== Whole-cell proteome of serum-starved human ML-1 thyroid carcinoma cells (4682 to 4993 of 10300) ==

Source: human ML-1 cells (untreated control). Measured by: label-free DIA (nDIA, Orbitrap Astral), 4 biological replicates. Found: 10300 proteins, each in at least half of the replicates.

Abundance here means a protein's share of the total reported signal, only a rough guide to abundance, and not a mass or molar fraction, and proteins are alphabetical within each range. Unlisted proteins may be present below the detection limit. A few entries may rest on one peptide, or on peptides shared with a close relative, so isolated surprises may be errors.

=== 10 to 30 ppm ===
Symbol	Protein
ACAD8	Isobutyryl-CoA dehydrogenase, mitochondrial
ACBD6	Acyl-CoA-binding domain-containing protein 6
ACOX3	Peroxisomal acyl-coenzyme A oxidase 3
AFAP1	Actin filament-associated protein 1
AGO3	Protein argonaute-3
AGPAT1	1-acyl-sn-glycerol-3-phosphate acyltransferase alpha
AGR2	Anterior gradient protein 2 homolog
AHCYL2	Adenosylhomocysteinase 3
AJUBA	LIM domain-containing protein ajuba
AKT1S1	Proline-rich AKT1 substrate 1
ALG11	GDP-Man:Man(3)GlcNAc(2)-PP-Dol alpha-1,2-mannosyltransferase
ALG6	Dolichyl pyrophosphate Man9GlcNAc2 alpha-1,3-glucosyltransferase
ANAPC10	Anaphase-promoting complex subunit 10
ANKRD13A	Ankyrin repeat domain-containing protein 13A
AP4S1	AP-4 complex subunit sigma-1
APAF1	Apoptotic protease-activating factor 1
APBB1IP	Amyloid beta A4 precursor protein-binding family B member 1-interacting protein
ARHGEF11	Rho guanine nucleotide exchange factor 11
ARHGEF12	Rho guanine nucleotide exchange factor 12
ARMC9	LisH domain-containing protein ARMC9
AS3MT	Arsenite methyltransferase
ASB9	Ankyrin repeat and SOCS box protein 9
ASF1A	Histone chaperone ASF1A
ASF1B	Histone chaperone ASF1B
ATCAY	Caytaxin
BAD	Bcl2-associated agonist of cell death
BCAP29	B-cell receptor-associated protein 29
BCAS3	BCAS3 microtubule associated cell migration factor
BCL7C	B-cell CLL/lymphoma 7 protein family member C
BLTP3A	Bridge-like lipid transfer protein family member 3A
BRAP	BRCA1-associated protein
C19orf53	Leydig cell tumor 10 kDa protein homolog
C1orf52	UPF0690 protein C1orf52
CACNA2D1	Voltage-dependent calcium channel subunit alpha-2/delta-1
CASKIN2	Caskin-2
CASTOR2	Cytosolic arginine sensor for mTORC1 subunit 2
CBLB	E3 ubiquitin-protein ligase CBL-B
CC2D2A	Coiled-coil and C2 domain-containing protein 2A
CCDC59	Thyroid transcription factor 1-associated protein 26
CCDC97	Coiled-coil domain-containing protein 97
CCM2	Cerebral cavernous malformations 2 protein
CDC123	Translation initiation factor eIF2 assembly protein
CDCA8	Borealin
CDH11	Cadherin-11
CDK6	Cyclin-dependent kinase 6
CELSR2	Cadherin EGF LAG seven-pass G-type receptor 2
CENPC	Centromere protein C
CFAP298	Cilia- and flagella-associated protein 298
CHM	Rab proteins geranylgeranyltransferase component A 1
CHMP2B	Charged multivesicular body protein 2b
CHST14	Carbohydrate sulfotransferase 14
CHURC1	Protein Churchill
CLDND1	Claudin domain-containing protein 1
CLP1	Polyribonucleotide 5'-hydroxyl-kinase Clp1
CMTM3	CKLF-like MARVEL transmembrane domain-containing protein 3
COL5A1	Collagen alpha-1(V) chain
COL8A1	Collagen alpha-1(VIII) chain
COX11	Cytochrome c oxidase assembly protein COX11, mitochondrial
CREG1	Protein CREG1
CRYBG1	Beta/gamma crystallin domain-containing protein 1
CTH	Cystathionine gamma-lyase
CTU1	Cytoplasmic tRNA 2-thiolation protein 1
DCAF1	DDB1- and CUL4-associated factor 1
DCAF11	DDB1- and CUL4-associated factor 11
DCBLD2	Discoidin, CUB and LCCL domain-containing protein 2
DDX55	ATP-dependent RNA helicase DDX55
DEPTOR	DEP domain-containing mTOR-interacting protein
DGUOK	Deoxyguanosine kinase, mitochondrial
DHX33	ATP-dependent RNA helicase DHX33
DMAC1	Distal membrane-arm assembly complex protein 1
DMAC2L	ATP synthase subunit s, mitochondrial
DMXL1	DmX-like protein 1
DNAJB14	DnaJ homolog subfamily B member 14
DNAJC21	DnaJ homolog subfamily C member 21
DOK1	Docking protein 1
DOLK	Dolichol kinase
DSCC1	Sister chromatid cohesion protein DCC1
DVL1	Segment polarity protein dishevelled homolog DVL-1
DYNLT3	Dynein light chain Tctex-type 3
ECD	Protein ecdysoneless homolog
ENPP4	Bis(5'-adenosyl)-triphosphatase ENPP4
EPM2AIP1	EPM2A-interacting protein 1
ERCC4	DNA repair endonuclease XPF
ERCC6L	DNA excision repair protein ERCC-6-like
FBXO2	F-box only protein 2
FCHO2	F-BAR domain only protein 2
FGD3	FYVE, RhoGEF and PH domain-containing protein 3
FN3K	Fructosamine-3-kinase
FNBP4	Formin-binding protein 4
GABARAPL1	Gamma-aminobutyric acid receptor-associated protein-like 1
GCC2	GRIP and coiled-coil domain-containing protein 2
GET1	Guided entry of tail-anchored proteins factor 1
GID8	Glucose-induced degradation protein 8 homolog
GNG10	Guanine nucleotide-binding protein G(I)/G(S)/G(O) subunit gamma-10
GNG5	Guanine nucleotide-binding protein G(I)/G(S)/G(O) subunit gamma-5
GNL3L	Guanine nucleotide-binding protein-like 3-like protein
GNPAT	Dihydroxyacetone phosphate acyltransferase
GOSR1	Golgi SNAP receptor complex member 1
GPR89A/GPR89B	Golgi pH regulator A
GSTCD	Glutathione S-transferase C-terminal domain-containing protein
GTF2E2	Transcription initiation factor IIE subunit beta
GTF2H4	General transcription factor IIH subunit 4
H3-3A	Histone H3.3
HDAC7	Histone deacetylase 7
HINT3	Adenosine 5'-monophosphoramidase HINT3
HPS6	BLOC-2 complex member HPS6
HSD17B7	3-keto-steroid reductase/17-beta-hydroxysteroid dehydrogenase 7
ID1	DNA-binding protein inhibitor ID-1
IDO1	Indoleamine 2,3-dioxygenase 1
IKBKB	Inhibitor of nuclear factor kappa-B kinase subunit beta
IMPACT	Protein IMPACT
INTS12	Integrator complex subunit 12
INTS4	Integrator complex subunit 4
INTS9	Integrator complex subunit 9
IRAK1	Interleukin-1 receptor-associated kinase 1
IRF3	Interferon regulatory factor 3
ISCA2	Iron-sulfur cluster assembly 2 homolog, mitochondrial
ITCH	E3 ubiquitin-protein ligase Itchy homolog
ITFG1	T-cell immunomodulatory protein
ITSN2	Intersectin-2
KATNB1	Katanin p80 WD40 repeat-containing subunit B1
KDM5C	Lysine-specific demethylase 5C
KEAP1	Kelch-like ECH-associated protein 1
KIF14	Kinesin-like protein KIF14
KIF21A	Kinesin-like protein KIF21A
KIF22	Kinesin-like protein KIF22
KIFAP3	Kinesin-associated protein 3
KIFC1	Kinesin-like protein KIFC1
KIRREL1	Kin of IRRE-like protein 1
LAMB2	Laminin subunit beta-2
LDB1	LIM domain-binding protein 1
LGALSL	Galectin-related protein
LYSMD2	LysM and putative peptidoglycan-binding domain-containing protein 2
MAGED1	Melanoma-associated antigen D1
MAGOH	Protein mago nashi homolog
MAN1A2	Mannosyl-oligosaccharide 1,2-alpha-mannosidase IB
MAP2K4	Dual specificity mitogen-activated protein kinase kinase 4
MAPK9	Mitogen-activated protein kinase 9
MAPKAPK3	MAP kinase-activated protein kinase 3
MB21D2	Nucleotidyltransferase MB21D2
MBD3	Methyl-CpG-binding domain protein 3
MCM3AP	Germinal-center associated nuclear protein
MEAF6	Chromatin modification-related protein MEAF6
MED14	Mediator of RNA polymerase II transcription subunit 14
MED17	Mediator of RNA polymerase II transcription subunit 17
MED4	Mediator of RNA polymerase II transcription subunit 4
MEF2D	Myocyte-specific enhancer factor 2D
METTL5	rRNA N(6)-adenosine-methyltransferase METTL5
MICAL2	[F-actin]-monooxygenase MICAL2
MLST8	Target of rapamycin complex subunit LST8
MPC1	Mitochondrial pyruvate carrier 1
MPHOSPH8	M-phase phosphoprotein 8
MRPS24	Small ribosomal subunit protein uS3m
MSMO1	Methylsterol monooxygenase 1
MTM1	Myotubularin
MTMR1	Phosphatidylinositol-3-phosphate phosphatase MTMR1
NAV1	Neuron navigator 1
NCBP3	Nuclear cap-binding protein subunit 3
NCK2	Cytoplasmic protein NCK2
NDUFAF1	Complex I intermediate-associated protein 30, mitochondrial
NDUFB2	NADH dehydrogenase [ubiquinone] 1 beta subcomplex subunit 2, mitochondrial
NEXN	Nexilin
NLRX1	NLR family member X1
NR2F2	COUP transcription factor 2
NRK	Nik-related protein kinase
NRP1	Neuropilin-1
NT5C3A	Cytosolic 5'-nucleotidase 3A
NT5DC1	5'-nucleotidase domain-containing protein 1
NUDT2	Bis(5'-nucleosyl)-tetraphosphatase [asymmetrical]
OGFOD3	2-oxoglutarate and iron-dependent oxygenase domain-containing protein 3
OMA1	Metalloendopeptidase OMA1, mitochondrial
ORC3	Origin recognition complex subunit 3
ORC5	Origin recognition complex subunit 5
OSBPL2	Oxysterol-binding protein-related protein 2
OSGEPL1	tRNA N6-adenosine threonylcarbamoyltransferase, mitochondrial
PARG	Poly(ADP-ribose) glycohydrolase
PARP9	Protein mono-ADP-ribosyltransferase PARP9
PARS2	Probable proline--tRNA ligase, mitochondrial
PATL1	Protein PAT1 homolog 1
PCF11	Pre-mRNA cleavage complex 2 protein Pcf11
PCMTD1	Protein-L-isoaspartate O-methyltransferase domain-containing protein 1
PDZD8	PDZ domain-containing protein 8
PEAK1	Inactive tyrosine-protein kinase PEAK1
PEX1	Peroxisomal ATPase PEX1
PFKFB3	6-phosphofructo-2-kinase/fructose-2,6-bisphosphatase 3
PHF8	Histone lysine demethylase PHF8
PHIP	PH-interacting protein
PHKA1	Phosphorylase b kinase regulatory subunit alpha, skeletal muscle isoform
PIKFYVE	1-phosphatidylinositol 3-phosphate 5-kinase
PISD	Phosphatidylserine decarboxylase proenzyme, mitochondrial
POLD3	DNA polymerase delta subunit 3
POLR1F	DNA-directed RNA polymerase I subunit RPA43
PORCN	Protein-serine O-palmitoleoyltransferase porcupine
PPP1R11	E3 ubiquitin-protein ligase PPP1R11
PPP3CC	Serine/threonine-protein phosphatase 2B catalytic subunit gamma isoform
PRKAA2	5'-AMP-activated protein kinase catalytic subunit alpha-2
PTAR1	Protein prenyltransferase alpha subunit repeat-containing protein 1
PTCD1	Pentatricopeptide repeat-containing protein 1, mitochondrial
PTPN14	Tyrosine-protein phosphatase non-receptor type 14
QTRT2	Queuine tRNA-ribosyltransferase accessory subunit 2
RAC3	Ras-related C3 botulinum toxin substrate 3
RALGPS2	Ras-specific guanine nucleotide-releasing factor RalGPS2
RBM7	RNA-binding protein 7
RCSD1	CapZ-interacting protein
RELCH	RAB11-binding protein RELCH
REPS1	RalBP1-associated Eps domain-containing protein 1
RHOBTB3	Rho-related BTB domain-containing protein 3
RICTOR	Rapamycin-insensitive companion of mTOR
RINT1	RAD50-interacting protein 1
RMC1	Regulator of MON1-CCZ1 complex
RNASEH2A	Ribonuclease H2 subunit A
RNF181	E3 ubiquitin-protein ligase RNF181
RNF214	RING finger protein 214
RPP25	Ribonuclease P protein subunit p25
RPS6KA4	Ribosomal protein S6 kinase alpha-4
RTF2	Replication termination factor 2
RUNX2	Runt-related transcription factor 2
SAMD1	Sterile alpha motif domain-containing protein 1
SAMD4B	Protein Smaug homolog 2
SARM1	NAD(+) hydrolase SARM1
SCAF8	SR-related and CTD-associated factor 8
SDC2	Syndecan-2
SDR39U1	Epimerase family protein SDR39U1
SETX	Probable helicase senataxin
SH3BP1	SH3 domain-binding protein 1
SHARPIN	Sharpin
SLC27A1	Long-chain fatty acid transport protein 1
SLC35B1	Solute carrier family 35 member B1
SLC35C1	GDP-fucose transporter 1
SLC35E1	Solute carrier family 35 member E1
SLC38A1	Sodium-coupled neutral amino acid symporter 1
SLC52A2	Solute carrier family 52, riboflavin transporter, member 2
SLC5A3	Sodium/myo-inositol cotransporter
SLC9A1	Sodium/hydrogen exchanger 1
SMARCA1	SWI/SNF-related matrix-associated actin-dependent regulator of chromatin subfamily A member 1
SMARCAD1	SWI/SNF-related matrix-associated actin-dependent regulator of chromatin subfamily A containing DEAD/H box 1
SMC6	Structural maintenance of chromosomes protein 6
SMYD3	Histone-lysine N-methyltransferase SMYD3
SNX15	Sorting nexin-15
SP110	Sp110 nuclear body protein
SPATA20	Spermatogenesis-associated protein 20
SPINT2	Kunitz-type protease inhibitor 2
SRR	Serine racemase
STK11IP	Serine/threonine-protein kinase 11-interacting protein
STK38	Serine/threonine-protein kinase 38
STX10	Syntaxin-10
SUGP1	SURP and G-patch domain-containing protein 1
SYF2	Pre-mRNA-splicing factor SYF2
SYNJ1	Synaptojanin-1
TAF2	Transcription initiation factor TFIID subunit 2
TAOK2	Serine/threonine-protein kinase TAO2
TAPBPL	Tapasin-related protein
TASOR	Protein TASOR
TBC1D8B	TBC1 domain family member 8B
TDRD7	Tudor domain-containing protein 7
TENT4B	Terminal nucleotidyltransferase 4B
TIMM10B	Mitochondrial import inner membrane translocase subunit Tim10 B
TIMM8B	Mitochondrial import inner membrane translocase subunit Tim8 B
TMEM131	Transmembrane protein 131
TMEM167B	Protein kish-B
TMEM184C	Transmembrane protein 184C
TMEM243	Transmembrane protein 243
TMEM41B	Transmembrane protein 41B
TMEM87B	Transmembrane protein 87B
TNFRSF12A	Tumor necrosis factor receptor superfamily member 12A
TNIP1	TNFAIP3-interacting protein 1
TOR3A	Torsin-3A
TRAFD1	TRAF-type zinc finger domain-containing protein 1
TRAPPC12	Trafficking protein particle complex subunit 12
TRIM26	Tripartite motif-containing protein 26
TRIM27	Zinc finger protein RFP
TRIM32	E3 ubiquitin-protein ligase TRIM32
TRIM56	E3 ubiquitin-protein ligase TRIM56
TRIP4	Activating signal cointegrator 1
TRMT61A	tRNA (adenine(58)-N(1))-methyltransferase catalytic subunit TRMT61A
TRMT61B	tRNA (adenine(58)-N(1))-methyltransferase, mitochondrial
TSC2	Tuberin
TSEN15	tRNA-splicing endonuclease subunit Sen15
TSPYL1	Testis-specific Y-encoded-like protein 1
TTC19	Tetratricopeptide repeat protein 19, mitochondrial
TTC9C	Tetratricopeptide repeat protein 9C
TTI1	TELO2-interacting protein 1 homolog
TXNIP	Thioredoxin-interacting protein
UACA	Uveal autoantigen with coiled-coil domains and ankyrin repeats
UBAP1	Ubiquitin-associated protein 1
UBAP2	Ubiquitin-associated protein 2
UBE2Q1	Ubiquitin-conjugating enzyme E2 Q1
UBR7	Putative E3 ubiquitin-protein ligase UBR7
UHRF1	E3 ubiquitin-protein ligase UHRF1
URI1	Unconventional prefoldin RPB5 interactor 1
USP28	Ubiquitin carboxyl-terminal hydrolase 28
USP3	Ubiquitin carboxyl-terminal hydrolase 3
VANGL1	Vang-like protein 1
VEZF1	Vascular endothelial zinc finger 1
VIRMA	Protein virilizer homolog
WDR37	WD repeat-containing protein 37
WDR46	WD repeat-containing protein 46
XXYLT1	Xyloside xylosyltransferase 1
YEATS2	YEATS domain-containing protein 2
YEATS4	YEATS domain-containing protein 4
YPEL5	Protein yippee-like 5
ZBTB10	Zinc finger and BTB domain-containing protein 10
ZC3H4	Zinc finger CCCH domain-containing protein 4
ZDHHC5	Palmitoyltransferase ZDHHC5
ZFPL1	Zinc finger protein-like 1
ZMYM2	Zinc finger MYM-type protein 2
ZNF280C	Zinc finger protein 280C
ZNF346	Zinc finger protein 346
ZNF687	Zinc finger protein 687
ZNF800	Zinc finger protein 800
ZNFX1	NFX1-type zinc finger-containing protein 1
ZYG11B	Protein zyg-11 homolog B